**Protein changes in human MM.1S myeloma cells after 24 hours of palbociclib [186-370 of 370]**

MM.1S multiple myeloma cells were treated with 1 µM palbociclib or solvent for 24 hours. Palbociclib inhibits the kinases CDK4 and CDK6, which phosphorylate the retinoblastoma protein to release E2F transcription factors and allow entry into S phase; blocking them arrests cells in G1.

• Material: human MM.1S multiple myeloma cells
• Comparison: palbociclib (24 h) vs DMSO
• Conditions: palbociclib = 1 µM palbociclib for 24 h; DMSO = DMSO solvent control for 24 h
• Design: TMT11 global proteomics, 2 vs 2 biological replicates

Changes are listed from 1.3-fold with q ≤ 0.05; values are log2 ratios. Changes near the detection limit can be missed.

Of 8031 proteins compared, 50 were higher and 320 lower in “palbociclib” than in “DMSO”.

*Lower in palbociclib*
Condensin-2 complex subunit G2 (NCAPG2): -0.8; Retrotransposon-derived protein PEG10 (PEG10): -0.8; Fanconi anemia group I protein (FANCI): -0.8; Ubiquitin-conjugating enzyme E2 S (UBE2S): -0.8; SCL-interrupting locus protein (STIL): -0.8; DNA polymerase alpha subunit B (POLA2): -0.8; Influenza virus NS1A-binding protein (IVNS1ABP): -0.8; Metal cation symporter ZIP8 (SLC39A8): -0.8; DNA (cytosine-5)-methyltransferase 1 (DNMT1): -0.8; Histone-lysine N-methyltransferase SUV39H1 (SUV39H1): -0.8; Dihydrofolate reductase (DHFR): -0.8; Receptor expression-enhancing protein 1 (REEP1): -0.8; RecQ-mediated genome instability protein 1 (RMI1): -0.8; DDB1- and CUL4-associated factor 15 (DCAF15): -0.8; RecQ-mediated genome instability protein 2 (RMI2): -0.8; Lymphokine-activated killer T-cell-originated protein kinase (PBK): -0.8; Lymphoid enhancer-binding factor 1 (LEF1): -0.8; Small kinetochore-associated protein (KNSTRN): -0.7; NEDD4-like E3 ubiquitin-protein ligase WWP1 (WWP1): -0.7.
Mini-chromosome maintenance complex-binding protein (MCMBP): -0.7; Meiotic nuclear division protein 1 homolog (MND1): -0.7; DNA primase small subunit (PRIM1): -0.7; Protein Mis18-beta (OIP5): -0.7; PHD finger protein 19 (PHF19): -0.7; DNA primase large subunit (PRIM2): -0.7; Delta(24)-sterol reductase (DHCR24): -0.7; Pituitary homeobox 1 (PITX1): -0.7; ATPase family AAA domain-containing protein 5 (ATAD5): -0.7; HAUS augmin-like complex subunit 1 (HAUS1): -0.7; Gamma-glutamyl hydrolase (GGH): -0.7; Fidgetin-like protein 1 (FIGNL1): -0.7; E3 ubiquitin-protein ligase RFWD3 (RFWD3): -0.7; Schlafen family member 13 (SLFN13): -0.7; Centromere protein K (CENPK): -0.7; Putative ATP-dependent DNA helicase DDX12 (DDX12P): -0.7; Telomere-associated protein RIF1 (RIF1): -0.7; Cell division cycle-associated protein 2 (CDCA2): -0.7; DNA-(apurinic or apyrimidinic site) endonuclease 2 (APEX2): -0.7.
DnaJ homolog subfamily C member 15 (DNAJC15): -0.7; Spindle assembly abnormal protein 6 homolog (SASS6): -0.7; POC1 centriolar protein homolog A (POC1A): -0.7; WD repeat and HMG-box DNA-binding protein 1 (WDHD1): -0.7; Centromere protein S (CENPS): -0.7; Centrosomal protein of 55 kDa (CEP55): -0.7; Condensin-2 complex subunit H2 (NCAPH2): -0.7; DNA ligase 1 (LIG1): -0.7; Suppressor APC domain-containing protein 2 (SAPCD2): -0.7; Kinesin-like protein KIF15 (KIF15): -0.6; Citron Rho-interacting kinase (CIT): -0.6; Chromosome-associated kinesin KIF4A (KIF4A): -0.6; E3 ubiquitin-protein ligase RAD18 (RAD18): -0.6; M-phase inducer phosphatase 3 (CDC25C): -0.6; Histone-lysine N-methyltransferase EZH2 (EZH2): -0.6; Neuroepithelial cell-transforming gene 1 protein (NET1): -0.6; DNA replication complex GINS protein SLD5 (GINS4): -0.6; Histone chaperone ASF1B (ASF1B): -0.6; Myoneurin (MYNN): -0.6.
Mitotic spindle assembly checkpoint protein MAD2B (MAD2L2): -0.6; Homologous-pairing protein 2 homolog (PSMC3IP): -0.6; Ras association domain-containing protein 3 (RASSF3): -0.6; Proline-rich protein 11 (PRR11): -0.6; RecQ-like DNA helicase BLM (BLM): -0.6; Borealin (CDCA8): -0.6; PWWP domain-containing DNA repair factor 3A (PWWP3A): -0.6; Coiled-coil-helix-coiled-coil-helix domain-containing protein 10, mitochondrial (CHCHD10): -0.6; Dr1-associated corepressor (DRAP1): -0.6; Ubiquitin carboxyl-terminal hydrolase 22 (USP22): -0.6; DNA topoisomerase 2-binding protein 1 (TOPBP1): -0.6; Acetyl-coenzyme A transporter 1 (SLC33A1): -0.6; Beta-glucuronidase (GUSB): -0.6; ATP-dependent DNA helicase DDX11 (DDX11): -0.6; DNA polymerase alpha catalytic subunit (POLA1): -0.6; Cyclic AMP-dependent transcription factor ATF-3 (ATF3): -0.6; DNA topoisomerase 3-alpha (TOP3A): -0.6; Equilibrative nucleoside transporter 1 (SLC29A1): -0.6; Transferrin receptor protein 1 (TFRC): -0.6.
DNA mismatch repair protein Msh6 (MSH6): -0.6; Protein NPAT (NPAT): -0.6; DNA polymerase epsilon catalytic subunit A (POLE): -0.6; Acyl-CoA (8-3)-desaturase (FADS1/FADS2): -0.6; E3 ubiquitin-protein ligase RNF168 (RNF168): -0.6; Structural maintenance of chromosomes protein 4 (SMC4): -0.6; Transcription factor AP-4 (TFAP4): -0.6; Protein C10 (C12orf57): -0.6; CD151 antigen (CD151): -0.6; DNA polymerase delta subunit 3 (POLD3): -0.6; Schlafen family member 11 (SLFN11): -0.6; Helicase-like transcription factor (HLTF): -0.6; CD63 antigen (CD63): -0.5; DNA polymerase epsilon subunit 2 (POLE2): -0.5; Protein diaphanous homolog 3 (DIAPH3): -0.5; Rhophilin-2 (RHPN2): -0.5; Tight junction protein 2 (TJP2): -0.5; Kinetochore protein Spc25 (SPC25): -0.5; KN motif and ankyrin repeat domain-containing protein 2 (KANK2): -0.5.
Suppressor of tumorigenicity 7 protein (ST7): -0.5; Plakophilin-4 (PKP4): -0.5; Ubiquitin-associated domain-containing protein 2 (UBAC2): -0.5; Protein FAM83D (FAM83D): -0.5; Zinc finger protein 709 (ZNF709/ZNF627): -0.5; S-adenosylmethionine decarboxylase proenzyme (AMD1): -0.5; Kinetochore protein Spc24 (SPC24): -0.5; DNA mismatch repair protein Msh2 (MSH2): -0.5; DNA dC->dU-editing enzyme APOBEC-3B (APOBEC3B): -0.5; Spindle and kinetochore-associated protein 3 (SKA3): -0.5; SH3 and PX domain-containing protein 2A (SH3PXD2A): -0.5; Membrane cofactor protein (CD46): -0.5; Fanconi anemia group D2 protein (FANCD2): -0.5; PRELI domain-containing protein 1, mitochondrial (PRELID1): -0.5; Centrosomal protein of 85 kDa (CEP85): -0.5; Serine protease FAM111A (FAM111A): -0.5; ADP-ribosylation factor-like protein 8B (ARL8B): -0.5; Retinoblastoma-associated protein (RB1): -0.5; Glutaminyl-peptide cyclotransferase-like protein (QPCTL): -0.5.
DNA replication complex GINS protein PSF1 (GINS1): -0.5; DNA polymerase epsilon subunit 4 (POLE4): -0.5; Disintegrin and metalloproteinase domain-containing protein 15 (ADAM15): -0.5; Protein S100-A11 (S100A11): -0.5; Melanoma-associated antigen 1 (MAGEA1): -0.5; Putative E3 ubiquitin-protein ligase UBR7 (UBR7): -0.5; Cyclin-dependent kinase 2 (CDK2): -0.5; 5'-nucleotidase domain-containing protein 2 (NT5DC2): -0.5; Centromere protein U (CENPU): -0.5; Motor neuron and pancreas homeobox protein 1 (MNX1): -0.5; DNA replication licensing factor MCM3 (MCM3): -0.5; DNA polymerase eta (POLH): -0.5; Fanconi anemia group A protein (FANCA): -0.5; Uridine-cytidine kinase 2 (UCK2): -0.5; Histone-lysine N-methyltransferase NSD2 (NSD2): -0.5; DDB1- and CUL4-associated factor 12 (DCAF12): -0.5; E3 ubiquitin-protein ligase RNF138 (RNF138): -0.5; DNA replication complex GINS protein PSF3 (GINS3): -0.5; DNA replication licensing factor MCM6 (MCM6): -0.5.
Solute carrier family 35 member F6 (SLC35F6): -0.5; HAUS augmin-like complex subunit 4 (HAUS4): -0.5; DNA replication licensing factor MCM2 (MCM2): -0.5; MORF4 family-associated protein 1 (MRFAP1): -0.5; Transmembrane protein 141 (TMEM141): -0.5; Protein MMS22-like (MMS22L): -0.5; Centrosomal protein of 76 kDa (CEP76): -0.5; Transcription factor JunD (JUND): -0.5; Centrosomal protein of 78 kDa (CEP78): -0.5; Monocarboxylate transporter 2 (SLC16A7): -0.5; DNA replication licensing factor MCM5 (MCM5): -0.5; Condensin complex subunit 1 (NCAPD2): -0.5; Sodium channel modifier 1 (SCNM1): -0.5; HAUS augmin-like complex subunit 8 (HAUS8): -0.5; Transcription termination factor 3, mitochondrial (MTERF3): -0.5; DNA replication licensing factor MCM7 (MCM7): -0.4; Polycomb protein SUZ12 (SUZ12): -0.4; Bargin (BARGIN): -0.4; Glutamine and serine-rich protein 1 (QSER1): -0.4.
Zinc finger protein 48 (ZNF48): -0.4; Peroxynitrite isomerase THAP4 (THAP4): -0.4; Coiled-coil domain-containing protein 167 (CCDC167): -0.4; Kinesin-like protein KIF14 (KIF14): -0.4; DNA replication licensing factor MCM4 (MCM4): -0.4; Mitotic spindle assembly checkpoint protein MAD2A (MAD2L1): -0.4; Adenylate kinase isoenzyme 6 (AK6): -0.4; Poly [ADP-ribose] polymerase 2 (PARP2): -0.4; Low-density lipoprotein receptor-related protein 8 (LRP8): -0.4; DNA replication complex GINS protein PSF2 (GINS2): -0.4; Protein CIP2A (CIP2A): -0.4; Sodium-dependent multivitamin transporter (SLC5A6): -0.4; Centromere protein Q (CENPQ): -0.4; Thioredoxin domain-containing protein 9 (TXNDC9): -0.4; Zinc finger MYND domain-containing protein 11 (ZMYND11): -0.4; Structural maintenance of chromosomes protein 2 (SMC2): -0.4; Adenylate cyclase type 3 (ADCY3): -0.4; RAB6-interacting golgin (GORAB): -0.4; CTD small phosphatase-like protein 2 (CTDSPL2): -0.4.
Centromere protein R (ITGB3BP): -0.4; Centrosomal protein of 152 kDa (CEP152): -0.4; Sister chromatid cohesion protein DCC1 (DSCC1): -0.4; Testis-expressed protein 30 (TEX30): -0.4; Tubulin epsilon and delta complex protein 1 (TEDC1): -0.4; Zinc finger protein 106 (ZNF106): -0.4; Transcription termination factor 2 (TTF2): -0.4; Cadherin-2 (CDH2): -0.4; Solute carrier organic anion transporter family member 4A1 (SLCO4A1): -0.4; B-cell receptor-associated protein 29 (BCAP29): -0.4; Flap endonuclease GEN homolog 1 (GEN1): -0.4; Very low-density lipoprotein receptor (VLDLR): -0.4; NADH dehydrogenase [ubiquinone] 1 alpha subcomplex subunit 11 (NDUFA11): -0.4; Condensin complex subunit 3 (NCAPG): -0.4.